## Selenof, Selenoprotein F in Mus musculus [Q9ERR7] (entries 1 to 154 of 308)

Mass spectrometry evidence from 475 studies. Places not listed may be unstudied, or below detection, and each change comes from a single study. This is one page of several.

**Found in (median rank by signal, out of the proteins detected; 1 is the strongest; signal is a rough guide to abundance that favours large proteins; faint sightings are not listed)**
* peritoneal macrophages: no. 670 of 6800 (1 study)
* pancreatic beta cells: no. 430 of 2700 (2 studies, 400 to 460)
* intestinal crypts: no. 530 of 4100 (1 study)
* liver-recruited macrophages: no. 680 of 4600 (1 study)
* Renca cells: no. 320 of 920 (1 study)
* tear fluid: no. 400 of 1300 (2 studies, 200 to 590)
* pancreas: no. 1000 of 7400 (2 studies, 880 to 1200)
* pancreatic islets: no. 900 of 5500 (7 studies, 380 to 1200)
* glomerulus: no. 1200 of 7400 (2 studies, 1100 to 1300)
* fetal liver HSPCs: no. 860 of 3800 (1 study)
* calvarial osteoblasts: no. 1000 of 4800 (1 study)
* pancreatic epithelial cells: no. 1100 of 5400 (1 study)
* muscle-tendon junction: no. 860 of 3400 (1 study)
* lung fibroblasts: no. 1300 of 7100 (1 study)
* skin fibroblasts: no. 1200 of 5400 (1 study)
* tendon: no. 1000 of 3600 (1 study)
* hepatocytes: no. 1100 of 3900 (3 studies, 1000 to 1300)
* prostate: no. 940 of 3100 (2 studies, 460 to 1400)
* dorsal root ganglion: no. 1600 of 7900 (3 studies, 1400 to 2400)
* intestinal epithelial cells: no. 1500 of 7300 (1 study)
* MIN6 cells: no. 1400 of 5600 (2 studies, 1000 to 1700)
* Paneth cells: no. 1300 of 4600 (1 study)
* urine: no. 840 of 2000 (1 study)
* hematopoietic stem cells: no. 1400 of 5100 (2 studies, 820 to 1900)
* lacrimal gland: no. 730 of 1500 (1 study)
* primary hepatocytes: no. 1400 of 4900 (2 studies, 890 to 1800)
* brain endothelial cells: no. 1400 of 4900 (4 studies, 880 to 1700)
* splenic red pulp macrophages: no. 1600 of 6400 (1 study)
* Paneth cells (Mus musculus with Salmonella enterica): no. 1400 of 4600 (1 study)
* orthotopic ovarian tumor: no. 620 of 930 (1 study)
* MutuDC cells: no. 1700 of 6400 (1 study)
* cardiac endothelial cells: no. 980 of 2100 (1 study)
* cortical GFP-negative cells: no. 1300 of 3900 (2 studies, 1200 to 1500)
* activated T cells: no. 1000 of 2300 (1 study)
* MII oocytes: no. 1600 of 5200 (2 studies, 1400 to 1900)
* 3T3-L1 adipocytes: no. 1200 of 3000 (1 study)
* sublingual gland: no. 1400 of 3900 (1 study)
* gonadal white adipocytes: no. 2000 of 7600 (1 study)
* granulosa cells: no. 1300 of 3200 (1 study)
* nucleus accumbens: no. 1700 of 5400 (1 study)
* submandibular gland: no. 1400 of 3900 (1 study)
* bone marrow neutrophils: no. 1400 of 3700 (2 studies, 690 to 2100)
* embryonic cerebral cortex: no. 1800 of 6200 (2 studies, 1200 to 2400)
* C2C12 myotubes: no. 1400 of 3800 (3 studies, 1300 to 1600)
* alveolar macrophages: no. 1500 of 4000 (1 study)
* primary myoblasts: no. 1700 of 5000 (2 studies, 1600 to 1700)
* cochlea: no. 900 of 1500 (1 study)
* epididymal white adipose tissue: no. 1800 of 5500 (4 studies, 1100 to 2800)
* pancreatic cancer cells: no. 2000 of 7100 (1 study)
* LLC cells: no. 1800 of 5500 (1 study)
* saliva: no. 1300 of 2700 (1 study)
* round spermatids: no. 1900 of 6100 (2 studies, 1600 to 2100)
* aorta: no. 1600 of 4400 (3 studies, 1100 to 1900)
* pericytes: no. 1800 of 5000 (1 study)
* peritoneal exudate cells: no. 1700 of 4700 (1 study)
* spleen: no. 2100 of 7000 (10 studies, middle half 1900 to 2500)
* RAW264.7 cells: no. 1800 of 4900 (5 studies, 1000 to 2900)
* lung adenocarcinoma cells: no. 1900 of 5500 (1 study)
* full-grown oocytes: no. 1200 of 2200 (1 study)
* activated splenocytes: no. 1800 of 5000 (1 study)
* TtT/GF cells: no. 1100 of 2000 (1 study)
* retinal progenitor cells: no. 1800 of 4700 (1 study)
* sperm: no. 1700 of 4200 (3 studies, 1600 to 1800)
* bone marrow: no. 1700 of 4400 (4 studies, 1600 to 2000)
* microglia: no. 2100 of 6100 (8 studies, middle half 1800 to 2400)
* J774A.1 cells: no. 2000 of 5900 (1 study)
* rectus femoris muscle: no. 1400 of 2700 (1 study)
* γδT17 cells: no. 2100 of 6100 (1 study)
* embryonic fibroblasts: no. 2200 of 6500 (18 studies, middle half 1400 to 2500)
* astrocytes: no. 2200 of 6800 (2 studies, 2200 to 2300)
* natural killer cells: no. 1800 of 4600 (1 study)
* NCU10K cells: no. 1600 of 3600 (1 study)
* marginal zone B cells: no. 1900 of 4900 (1 study)
* lung: no. 2100 of 5700 (14 studies, middle half 1400 to 2700)
* splenic marginal zone B cells: no. 1900 of 4900 (1 study)
* B16 cells: no. 2000 of 5600 (1 study)
* CD4+ T cells: no. 2300 of 7100 (7 studies, 1600 to 2900)
* blood basophils: no. 1700 of 3700 (1 study)
* hematopoietic progenitor cells: no. 2300 of 6600 (1 study)
* spinal cord stem cell cultures: no. 2000 of 4900 (1 study)
* cancer-associated fibroblasts: no. 2100 of 5500 (1 study)
* cerebellum: no. 2300 of 6600 (3 studies, 2300 to 3200)
* colon epithelium (Mus musculus with Citrobacter rodentium): no. 2300 of 6300 (1 study)
* GT1-7 cells: no. 1800 of 3700 (1 study)
* BV-2 cells: no. 2300 of 6200 (3 studies, 1900 to 3500)
* B cells: no. 2000 of 4700 (2 studies, 1800 to 2200)
* gastrocnemius muscle: no. 1900 of 4100 (3 studies, 910 to 2300)
* liver: no. 2100 of 5100 (69 studies, middle half 1700 to 2800)
* preMegE bone marrow progenitors: no. 1900 of 4200 (1 study)
* pancreatic cancer organoids: no. 2100 of 5100 (1 study)
* peritoneal mast cells: no. 2000 of 4700 (1 study)
* mast cells: no. 2400 of 6600 (1 study)
* colon epithelial cells: no. 2200 of 5800 (4 studies, 1000 to 4500)
* T cells: no. 2300 of 6100 (3 studies, 1200 to 3400)
* proximal colon: no. 2300 of 5900 (1 study)
* CD8+ T cells: no. 2400 of 6800 (10 studies, middle half 1700 to 3400)
* cortical cultures (Mus musculus with Human alphaherpesvirus 1): no. 1900 of 4100 (1 study)
* sciatic nerve: no. 2500 of 7000 (3 studies, 1800 to 4200)
* synovial fluid cells: no. 1700 of 3100 (1 study)
* blood progenitor cells: no. 2700 of 8300 (1 study)
* cardiomyocytes: no. 2200 of 5500 (1 study)
* testis: no. 2300 of 5900 (7 studies, 700 to 3600)
* lung neutrophils: no. 1900 of 4000 (2 studies, 1600 to 2200)
* neural stem cells: no. 1900 of 4000 (3 studies, 1200 to 3800)
* colon: no. 1900 of 3900 (9 studies, middle half 1300 to 2000)
* bone marrow-derived macrophages: no. 2400 of 6200 (7 studies, 1400 to 3500)
* ovary: no. 2600 of 6900 (2 studies, 1800 to 3400)
* macrophages: no. 2300 of 5500 (2 studies, 2000 to 2600)
* Hoxb8 progenitor cells: no. 2100 of 4800 (1 study)
* muscle: no. 1900 of 3500 (2 studies, 1700 to 2000)
* cortical cultures: no. 2000 of 4200 (1 study)
* pluripotent stem cells: no. 2600 of 7000 (1 study)
* jejunum: no. 2300 of 5400 (3 studies, 1600 to 3200)
* iKras PDAC cells: no. 2300 of 5100 (1 study)
* ileum: no. 2500 of 6100 (1 study)
* kidney medullary cells: no. 2100 of 4200 (1 study)
* CLU177 cells: no. 2000 of 4100 (1 study)
* spinal cord macrophages: no. 2900 of 8400 (1 study)
* bEnd.3 cells: no. 2300 of 5300 (2 studies, 1700 to 3000)
* forepaw: no. 1900 of 3500 (1 study)
* distal colon: no. 2500 of 6000 (1 study)
* small intestine: no. 2700 of 6900 (1 study)
* liver sinusoidal endothelial cells: no. 2600 of 6500 (1 study)
* small intestine epithelium: no. 2100 of 4200 (2 studies, 1800 to 2400)
* late 1-cell embryo: no. 2400 of 5200 (2 studies, 2300 to 2400)
* aortic root: no. 1600 of 2400 (1 study)
* cytotoxic T cells: no. 2600 of 6600 (5 studies, 2100 to 3100)
* skeletal muscle: no. 2000 of 3800 (7 studies, 960 to 3600)
* immortalized macrophages: no. 2300 of 4900 (1 study)
* neuroblastoma tumor: no. 3000 of 8200 (2 studies, 1700 to 4300)
* muscle satellite cells: no. 1700 of 2700 (1 study)
* dentate gyrus granule cell layer: no. 2000 of 3700 (1 study)
* small cell lung cancer cells: no. 2500 of 5700 (1 study)
* soleus muscle: no. 2200 of 4200 (3 studies, 1800 to 2900)
* Hoxb8-derived macrophages: no. 2200 of 4300 (1 study)
* intestine: no. 3000 of 7600 (3 studies, 1800 to 3200)
* lineage-negative bone marrow cells: no. 2200 of 4000 (1 study)
* oocytes: no. 2100 of 3700 (3 studies, 2000 to 3700)
* lens: no. 1900 of 3100 (2 studies, 1800 to 2000)
* IMG microglial cells: no. 3000 of 7700 (2 studies, 2500 to 3500)
* Neuro-2a cells: no. 2000 of 3500 (3 studies, 1000 to 2200)
* fibroblasts: no. 2800 of 6400 (2 studies, 2200 to 3300)
* preCFU-E bone marrow progenitors: no. 2300 of 4400 (1 study)
* cecum: no. 2200 of 4200 (1 study)
* back skin: no. 2100 of 3600 (1 study)
* intestinal organoids: no. 2500 of 5300 (2 studies, 2000 to 3100)
* glomerular endothelial cells: no. 2200 of 4000 (1 study)
* diaphragm: no. 2700 of 6100 (1 study)
* hippocampal CA pyramidal cell layer: no. 2100 of 3800 (1 study)
* cultured hippocampal neurons: no. 2300 of 4400 (1 study)
* hepatoma cells: no. 3200 of 8600 (1 study)
* mIMCD-3 cells: no. 2500 of 5100 (2 studies, 2300 to 2700)
* hippocampus: no. 2900 of 6600 (8 studies, middle half 2600 to 3300)
* lung tumor: no. 2500 of 5000 (2 studies, 2000 to 3000)